Chlorocebus sabaeus DNAJC21 – DnaJ heat shock protein family (Hsp40) member C21

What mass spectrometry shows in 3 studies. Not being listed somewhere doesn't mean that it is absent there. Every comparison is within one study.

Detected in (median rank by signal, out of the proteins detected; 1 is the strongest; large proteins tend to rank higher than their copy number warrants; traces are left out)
• Vero E6 cells (Chlorocebus sabaeus with Severe acute respiratory syndrome coronavirus 2) — no. 2600 of 6100 (1 study)
• Vero E6 cells — no. 2700 of 5100 (2 studies, 2300 to 3000)
• COS-7 cells — no. 4100 of 7900 (1 study)